DnaJ homolog subfamily C member 9 (dnajc9) in Danio rerio

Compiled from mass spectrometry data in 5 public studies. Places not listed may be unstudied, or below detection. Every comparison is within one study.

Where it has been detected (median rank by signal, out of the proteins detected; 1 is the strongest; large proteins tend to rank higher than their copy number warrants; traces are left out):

PAC2 cells [#690 of 6400 (1 study)]
embryo [#620 of 3800 (1 study)]
sperm [#1100 of 4700 (1 study)]
larval trunk [#3000 of 5700 (1 study)]
larva [#3200 of 6000 (1 study)]

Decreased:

day 14 (stationary phase) vs day 8 (exponential phase) — zebrafish PAC2 embryonic cell line cultured cells — 1.7-fold (n=4)
day 28 (late stationary phase) vs day 4 (early exponential phase) — zebrafish PAC2 embryonic cell line cultured cells — 3.7-fold (n=3)
day 18 (early stationary phase) vs day 7 (mid-exponential phase) — zebrafish PAC2 embryonic cell line cultured cells — 3-fold (n=3)